**SC35, LD32469p, Drosophila melanogaster [Q9V3T8]**

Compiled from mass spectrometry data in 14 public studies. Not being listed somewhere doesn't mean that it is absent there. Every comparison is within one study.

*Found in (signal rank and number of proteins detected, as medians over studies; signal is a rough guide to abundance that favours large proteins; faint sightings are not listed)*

* S2 cells; rank 490 of 1400 (1 study)
* larva; rank 980 of 5100 (2 studies, 760 to 1200)
* S2 cells (Drosophila melanogaster with Cricket paralysis virus); rank 710 of 1400 (1 study)
* whole body; rank 1600 of 4900 (2 studies, 1500 to 1700)
* testis; rank 1800 of 5700 (1 study)
* head; rank 2200 of 5300 (3 studies, 1100 to 2400)
* S2R+ cells; rank 2000 of 4200 (1 study)
* prepupa; rank 2900 of 6900 (1 study)

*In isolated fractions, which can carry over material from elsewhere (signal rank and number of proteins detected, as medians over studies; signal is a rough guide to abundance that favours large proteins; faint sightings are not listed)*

* L2-4 cells, final pellet; rank 96 of 3300 (1 study)
* embryo, nucleus; rank 440 of 3600 (1 study)
* L2-4 cells, chromatin; rank 560 of 3400 (1 study)
* L2-4 cells, membranes; rank 640 of 3900 (1 study)
* L2-4 cells, cytoplasm; rank 610 of 3300 (1 study)
* L2-4 cells, soluble nuclear extract; rank 710 of 3800 (1 study)

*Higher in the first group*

* Drosophila S2R+ cells | Fl(2)d knockdown vs lacZ control knockdown | 1.9x (n=4)

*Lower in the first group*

* whole third instar Drosophila melanogaster larvae | heterozygous dilp1 mutation vs mtDNA mutator alone | 1.6x (n=4)

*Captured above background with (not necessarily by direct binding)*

* anti-GFP pull-downs from ovaries of transgenic Drosophila melanogaster flies | eIF4AIII-GFP pull-down vs GFP alone | quantified only in eIF4AIII (n=3)
* anti-GFP pull-downs from ovaries of transgenic Drosophila melanogaster flies | Hrp48-GFP pull-down vs GFP alone | quantified only in Hrp48 (n=3)
* anti-GFP pull-downs from ovaries of transgenic Drosophila melanogaster flies | Staufen-GFP pull-down vs GFP alone | quantified only in Staufen (n=3)
* anti-GFP pull-downs from ovaries of transgenic Drosophila melanogaster flies | Vasa-GFP pull-down vs GFP alone | quantified only in Vasa (n=3)
* peptides released from oligo-dT pull-downs of Drosophila S2 cells | formaldehyde crosslinked vs non-crosslinked | quantified only in FA (n=3)
* nucleic acid affinity pull-downs from lysates of Drosophila melanogaster S2 cells | poly(I:C) vs poly(C) | 2.3x (n=4)